# Effect of MuRF1 knockdown on culture-medium metabolites of stretched mouse HL-1 cardiomyocytes

HL-1 mouse atrial cardiomyocytes carrying either a MuRF1-targeting or a scrambled shRNA were subjected to 6 hours of 15% cyclic biaxial stretch at 1 Hz in serum-free medium. MuRF1 is a muscle E3 ubiquitin ligase implicated in remodelling of cardiomyocytes under changing mechanical load. The medium collected at the end of stretch was profiled by GC-MS.

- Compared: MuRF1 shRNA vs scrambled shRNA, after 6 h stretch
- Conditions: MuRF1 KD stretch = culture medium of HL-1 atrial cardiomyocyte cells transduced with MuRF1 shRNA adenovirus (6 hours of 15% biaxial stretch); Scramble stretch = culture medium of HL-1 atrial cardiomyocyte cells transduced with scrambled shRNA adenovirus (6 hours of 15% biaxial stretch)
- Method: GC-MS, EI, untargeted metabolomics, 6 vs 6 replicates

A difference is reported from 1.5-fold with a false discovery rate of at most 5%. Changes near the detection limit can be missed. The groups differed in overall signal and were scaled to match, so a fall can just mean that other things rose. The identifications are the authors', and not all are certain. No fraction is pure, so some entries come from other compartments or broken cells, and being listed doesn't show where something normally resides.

Of 91 compounds compared, 5 were higher and 6 lower in “MuRF1 KD stretch” than in “Scramble stretch”.

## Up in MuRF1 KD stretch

| Molecule | Factor | Replicates agreeing | q |
| --- | --- | --- | --- |
| N-Methylglutamic acid | 4.2x | 6/6 | 0.005 |
| Methionine | 2.1x | 6/6 | 0.001 |
| Aminomalonic acid | 2x | 6/6 | 0.04 |
| 5-Hydroxymethylfurfural | 1.7x | 6/6 | 0.01 |

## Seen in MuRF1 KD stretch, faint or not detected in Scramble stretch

| Compound | Replicates detected |
| --- | --- |
| 2-Isopropylmalic acid | 6/6 |

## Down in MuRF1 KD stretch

| Compound | Factor | Replicates agreeing | q |
| --- | --- | --- | --- |
| 4-Hydroxyphenylacetic acid | 7.6x | 2/2 | 0.001 |
| 4-Methyl-5-thiazoleethanol | 3x | 3/3 | 0.05 |
| Dihydroxyacetone | 1.9x | 6/6 | 0.005 |

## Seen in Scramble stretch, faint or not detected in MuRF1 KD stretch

| Name | Replicates detected |
| --- | --- |
| Methionine sulfoxide | 6/6 |
| 4-Hydroxymandelic acid | 6/6 |
| 2-Phenylacetamide | 5/6 |

The knockdown medium shows 4.2-fold more N-methylglutamic acid and twice as much methionine. Methionine sulfoxide was not detected in it, and 4-hydroxyphenylacetic acid is 7.6-fold lower. The same features separate the two shRNAs without stretch, which points to an effect of the knockdown itself, though a single shRNA cannot rule out off-target action.